== appC – Oligopeptide transport system permease protein AppC, Bacillus subtilis [P42063] ==

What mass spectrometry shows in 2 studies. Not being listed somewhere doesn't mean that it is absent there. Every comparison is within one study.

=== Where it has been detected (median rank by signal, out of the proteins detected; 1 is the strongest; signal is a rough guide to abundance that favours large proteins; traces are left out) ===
• cultured cells	rank 990 of 1600 (1 study)
• pellicle biofilm	rank 1600 of 2500 (1 study)

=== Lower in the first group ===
• 20 h vs 8 h of biofilm growth — pellicle biofilm of Bacillus subtilis NCIB 3610 — 1.6× (n=3)